## I79_019514 – Ataxin-2-like protein, Cricetulus griseus

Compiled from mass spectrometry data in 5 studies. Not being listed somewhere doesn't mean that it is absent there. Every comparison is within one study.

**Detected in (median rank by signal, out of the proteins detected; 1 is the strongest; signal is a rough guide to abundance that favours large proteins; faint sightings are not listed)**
CHO-K1 cells	rank 800 of 4400 (3 studies, 570 to 950)
CHO-K1GS cells	rank 1100 of 4700 (1 study)

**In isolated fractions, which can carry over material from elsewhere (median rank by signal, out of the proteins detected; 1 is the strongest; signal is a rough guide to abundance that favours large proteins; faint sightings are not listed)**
CHO cells, subcellular fractions pooled	rank 1000 of 4600 (1 study)

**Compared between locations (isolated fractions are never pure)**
small extracellular vesicles vs soluble host cell protein, late death phase [Cricetulus griseus CHO-K1 cells]: quantified only in HCP late death (n=2)